PEA15 (Astrocytic phosphoprotein PEA-15) in Macaca mulatta

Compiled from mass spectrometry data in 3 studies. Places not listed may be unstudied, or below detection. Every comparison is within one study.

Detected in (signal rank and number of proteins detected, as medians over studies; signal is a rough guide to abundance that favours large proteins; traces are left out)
dorsolateral prefrontal cortex	#130 of 1100 (1 study)
hippocampus	#300 of 5800 (1 study)
entorhinal cortex	#210 of 1300 (1 study)
hypothalamus	#720 of 6100 (1 study)
supramarginal gyrus	#990 of 6200 (1 study)
primary visual cortex	#440 of 1200 (1 study)
aortic arch	#890 of 4800 (1 study)
superior temporal gyrus	#990 of 6000 (1 study)
frontal pole	#1100 of 6000 (1 study)
femoral artery	#930 of 3500 (1 study)
cecum	#1500 of 6500 (1 study)
femoral vein	#1100 of 3300 (1 study)
spleen	#1500 of 6400 (1 study)
uterus	#1300 of 4800 (1 study)
carotid artery	#1400 of 4500 (1 study)
lung	#1800 of 6200 (1 study)
thyroid gland	#1800 of 5000 (1 study)
fallopian tube	#2000 of 6400 (1 study)
skin of back	#1900 of 5300 (1 study)
pituitary gland	#2200 of 7200 (1 study)
duodenum	#2000 of 5900 (1 study)
stomach	#2400 of 6600 (1 study)
adrenal gland	#2600 of 7100 (1 study)
heart	#1800 of 3300 (1 study)
kidney	#2400 of 5900 (1 study)
ileocecum	#2600 of 5300 (1 study)
thymus	#3100 of 6800 (1 study)

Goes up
gestation day 110 vs day 85, in albumin-depleted amniotic fluid from pregnant rhesus macaques: 2-fold (n=7)
gestation day 135 vs day 85, in albumin-depleted amniotic fluid from pregnant rhesus macaques: 2-fold (n=7)